**XELAEV_18041763mg, Uncharacterized protein, Xenopus laevis [A0A1L8F1S1]**

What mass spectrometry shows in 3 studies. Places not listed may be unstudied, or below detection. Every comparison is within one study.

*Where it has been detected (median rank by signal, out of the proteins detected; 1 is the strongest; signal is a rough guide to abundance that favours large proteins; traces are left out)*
  oocytes | #350 of 5100 (1 study)
  D11 blastomere | #270 of 430 (1 study)

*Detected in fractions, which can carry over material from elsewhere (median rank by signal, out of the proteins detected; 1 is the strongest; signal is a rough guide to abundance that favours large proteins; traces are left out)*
  egg extract, chromatin | #2 of 1100 (1 study)
  D11 blastomere, aspirated subcellular portion | #260 of 1200 (1 study)

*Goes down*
  UV-C irradiated DNA vs untreated DNA [sperm chromatin re-isolated from Xenopus laevis egg extract]: 2× (n=4)